Title: Caenorhabditis elegans lbp-1, Fatty acid-binding protein homolog 1

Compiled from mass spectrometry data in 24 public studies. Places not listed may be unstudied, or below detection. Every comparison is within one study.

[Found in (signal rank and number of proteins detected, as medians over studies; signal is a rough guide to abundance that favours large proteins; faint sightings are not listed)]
• whole worm [#140 of 1400 (1 study)]
• whole body [#350 of 5100 (7 studies, 230 to 3200)]
• adult worm [#630 of 1900 (1 study)]
• young adult [#1200 of 4900 (1 study)]
• L4 larva [#1500 of 6000 (1 study)]
• whole animal [#1300 of 4300 (3 studies, 1000 to 1400)]
• whole organism [#1300 of 3800 (7 studies, 250 to 2300)]
• dauer larva [#1300 of 3100 (1 study)]
• gravid adult [#1700 of 3400 (1 study)]
• larva [#1700 of 3300 (1 study)]

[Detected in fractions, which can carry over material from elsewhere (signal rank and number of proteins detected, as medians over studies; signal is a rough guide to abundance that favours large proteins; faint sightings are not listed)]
• whole-animal lysate, soluble fraction [#510 of 4000 (1 study)]

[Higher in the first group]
• single whole adult Caenorhabditis elegans worms; adult day 10 vs adult day 1: 5.8x (n=10)
• single whole adult Caenorhabditis elegans worms; adult day 5 vs adult day 1: 4.9x (n=11)
• insoluble protein aggregates from Caenorhabditis elegans; day 6 vs day 0, wild type: 2.3x (n=3)
• whole adult C. elegans worms; day 5 vs day 1 of adulthood, wild type: 1.5x (n=4)
• whole adult C. elegans worms; daf-2(e1370) vs wild type, both at day 15 of adulthood: 3.8x (n=4)
• whole adult Caenorhabditis elegans worms fed E. coli HT115; adult day 12 vs adult day 2, both control RNAi: 3.1x (n=5)

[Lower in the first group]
• whole adult C. elegans worms; day 15 vs day 1 of adulthood, wild type: 1.7x (n=4)
• whole day 5 adult Caenorhabditis elegans worms; rpn-6 RNAi vs empty vector RNAi: 1.8x (n=3)

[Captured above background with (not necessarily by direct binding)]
• anti-GFP immunoprecipitates from extracts of Caenorhabditis elegans embryos; TEBP-2::GFP IP vs untagged N2 IP: 2.7x (n=4, technical repeats)